Alpha-1,3-mannosyl-glycoprotein 2-beta-N-acetylglucosaminyltransferase (MGAT1) in Sus scrofa

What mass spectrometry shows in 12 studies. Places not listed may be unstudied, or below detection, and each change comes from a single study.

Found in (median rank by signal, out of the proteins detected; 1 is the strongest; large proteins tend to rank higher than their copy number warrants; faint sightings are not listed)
- anterior pituitary cells | #1800 of 6400 (1 study)
- pancreas | #1800 of 6500 (2 studies, 690 to 3000)
- pituitary gland | #1900 of 6400 (1 study)
- endometrium | #1900 of 5100 (1 study)
- liver | #2000 of 5600 (1 study)
- granulosa cells | #2000 of 3700 (2 studies, 1500 to 2500)
- distal colon | #1900 of 3200 (1 study)
- ileum | #2200 of 3300 (1 study)
- lung | #4200 of 6100 (1 study)
- pancreatic ductal organoids | #4900 of 8300 (1 study)

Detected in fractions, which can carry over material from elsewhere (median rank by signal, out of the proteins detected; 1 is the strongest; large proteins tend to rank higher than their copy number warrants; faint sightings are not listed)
- gastric parietal cells, stimulation-associated vesicles | #480 of 2400 (1 study)